## Edaradd, Ectodysplasin-A receptor-associated adapter protein, Mus musculus

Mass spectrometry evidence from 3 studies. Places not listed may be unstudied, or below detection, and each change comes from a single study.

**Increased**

- sorted CD45-intermediate B220-intermediate IgM-negative pro- and pre-B cell precursors from bone marrow of mice | leukemia with homozygous mutant IL7R vs control pro/pre-B cells | 2.3× (n=3)

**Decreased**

- B cells purified from lymph nodes of adult C57BL/6 mice | anti-CD40 (40 h) vs naive | quantified only in naive (n=3)
- B cells purified from lymph nodes of adult C57BL/6 mice | anti-IgM (40 h) vs naive | quantified only in naive (n=3)
- B cells purified from lymph nodes of adult C57BL/6 mice | anti-IgM + IL-4 (40 h) vs naive | 2× (n=3)
- in vitro activated cytotoxic T lymphocytes from mouse, maintained in IL-2 | Usp30 knockout vs wild type, IL-2 maintained | 2.2× (n=4)